== Uncharacterized protein (23687735) in Aedes aegypti [A0A6I8TQ71] ==

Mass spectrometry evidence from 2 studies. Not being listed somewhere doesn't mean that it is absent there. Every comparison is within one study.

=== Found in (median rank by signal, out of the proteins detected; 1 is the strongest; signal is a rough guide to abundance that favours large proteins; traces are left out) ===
testis (Aedes aegypti with Wolbachia pipientis) | no. 37 of 2400 (1 study)
embryo (Aedes aegypti with Wolbachia pipientis) | no. 96 of 1000 (1 study)
adult female | no. 250 of 450 (1 study)
larva | no. 340 of 860 (1 study)